TCDM_12384 Retrotransposon hot spot (RHS) protein, Trypanosoma cruzi

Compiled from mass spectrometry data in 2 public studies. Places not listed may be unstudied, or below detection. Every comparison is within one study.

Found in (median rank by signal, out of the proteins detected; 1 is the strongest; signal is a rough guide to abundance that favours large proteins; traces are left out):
cultured cells: no. 1900 of 3700 (1 study)

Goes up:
metacyclic trypomastigotes vs epimastigotes — Trypanosoma cruzi Sylvio X10 metacyclic trypomastigotes purified from culture vs Trypanosoma cruzi Sylvio X10 epimastigotes from axenic culture — 1.7× (n=4)
amastigotes vs epimastigotes — Trypanosoma cruzi Sylvio X10 amastigotes purified from infected H9-C2 cardiomyocyte cultures vs Trypanosoma cruzi Sylvio X10 epimastigotes from axenic culture — 2.5× (n=4)
cell-derived trypomastigotes vs epimastigotes — Trypanosoma cruzi Sylvio X10 cell culture-derived trypomastigotes from infected H9-C2 cardiomyocyte cultures vs Trypanosoma cruzi Sylvio X10 epimastigotes from axenic culture — 1.8× (n=4)